MG 16:1

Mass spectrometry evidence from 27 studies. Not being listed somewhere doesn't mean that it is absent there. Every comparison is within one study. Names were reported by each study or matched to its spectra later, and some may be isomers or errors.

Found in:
* liver (Mus musculus) [6 studies]
* feces (Homo sapiens) [4 studies]
* blood plasma (Homo sapiens) [3 studies]
* blood plasma (Mus musculus) [3 studies]
* head (Drosophila melanogaster) [2 studies]
* blood serum (Homo sapiens) [2 studies]
* feces (Mus musculus) [2 studies]
* feces (microbial community with Homo sapiens) [2 studies]
* thyroid (Homo sapiens) [1 study]
* liver (Macaca fascicularis) [1 study]
* hepatic portal vein serum (Macaca fascicularis) [1 study]
* epididymal adipose tissue (Mus musculus) [1 study]
* skeletal muscle (Mus musculus) [1 study]
* cecum (Mus musculus) [1 study]
* cecum (Mus musculus with Bacteroides thetaiotaomicron) [1 study]
* liver tumor (Mus musculus) [1 study]
* cerebral cortex (Mus musculus) [1 study]
* CD4+ T cells (Mus musculus) [1 study]
* white adipose tissue (Myotis lucifugus) [1 study]

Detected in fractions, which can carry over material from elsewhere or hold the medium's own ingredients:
* cultured cells, culture medium (Veillonella parvula) [1 study]

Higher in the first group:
* night (ZT17) vs day (ZT5) in db/db mice — EDTA blood plasma of 10-month-old male db/db mice — 7.4x (n=3)
* spt deletion vs wild type — Bacteroides thetaiotaomicron VPI-5482 cultures grown in minimal medium with lactose — 3x (n=3)
* exclusive enteral nutrition diet vs omnivore diet — stool of healthy adult volunteers — 2x (n=10)

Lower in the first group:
* vegan diet vs omnivore diet — stool of healthy adult volunteers — 3.7x (n=8)
* specific-pathogen-free microbiota vs germ-free — feces of adult C57BL/6 mice — 4.3x (n=6)